## Trak1 – Trafficking kinesin protein 1 in Rattus norvegicus

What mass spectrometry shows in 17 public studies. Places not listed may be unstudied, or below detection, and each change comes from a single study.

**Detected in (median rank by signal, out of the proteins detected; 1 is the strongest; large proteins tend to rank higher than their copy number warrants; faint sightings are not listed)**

- left ventricle	#1400 of 5400 (1 study)
- right ventricle	#2000 of 5300 (1 study)
- heart left ventricle	#1600 of 3300 (4 studies, 1600 to 2300)
- left atrium	#2500 of 5600 (1 study)
- cardiomyocytes	#2400 of 5500 (1 study)
- atrial cardiomyocytes	#2200 of 4400 (1 study)
- right atrium	#2500 of 5700 (1 study)
- heart	#2300 of 4500 (6 studies, 1200 to 2700)

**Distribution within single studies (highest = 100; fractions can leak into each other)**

- left ventricle 100, right ventricle 52, left atrium 35, right atrium 27

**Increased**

- 1 day of differentiation vs undifferentiated myoblasts — membrane-enriched fraction of rat L6 myoblast cell line differentiated into myotubes — 1.4x (n=3)
- 3 days of differentiation vs undifferentiated myoblasts — membrane-enriched fraction of rat L6 myoblast cell line differentiated into myotubes — 2x (n=3)
- 7-day myotubes vs undifferentiated myoblasts — membrane-enriched fraction of rat L6 myoblast cell line differentiated into myotubes — 1.9x (n=3)

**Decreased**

- Tbx18 transduction vs GFP transduction — neonatal rat ventricular myocytes in culture — 1.4x (n=5)

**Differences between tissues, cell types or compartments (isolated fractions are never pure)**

- nucleus vs total lysate — Rattus norvegicus INS-1E cells — 7.1x higher (n=3)
- left atrium vs left ventricle — heart tissue of rats — 2.8x lower (n=3)
- right atrium vs right ventricle — heart tissue of rats — 1.8x lower (n=3)

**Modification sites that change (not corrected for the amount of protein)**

- S199 phosphorylation (D4ACC5): berberine vs untreated — differentiated rat L6 myotubes — 2.7x higher (n=4)
- S199 phosphorylation (D4ACC5): DNP vs untreated — differentiated rat L6 myotubes — 5.1x higher (n=4)
- S199 phosphorylation (D4ACC5): aripiprazole vs untreated — differentiated rat L6 myotubes — 5.7x higher (n=4)
- S199 phosphorylation (D4ACC5): AICAR and A-769662 vs untreated — differentiated rat L6 myotubes — 3.4x higher (n=3); this study has 2 more such comparisons
- S202 phosphorylation (D4ACC5): berberine vs untreated — differentiated rat L6 myotubes — 3x higher (n=4)
- S202 phosphorylation (D4ACC5): DNP vs untreated — differentiated rat L6 myotubes — 6.6x higher (n=4)
- S202 phosphorylation (D4ACC5): aripiprazole vs untreated — differentiated rat L6 myotubes — 6.6x higher (n=4)
- S202 phosphorylation (D4ACC5): hyperosmotic stress vs untreated — differentiated rat L6 myotubes — 4x higher (n=3)
- S390 phosphorylation (D4ACC5): hyperosmotic stress vs untreated — differentiated rat L6 myotubes — 1.9x higher (n=3)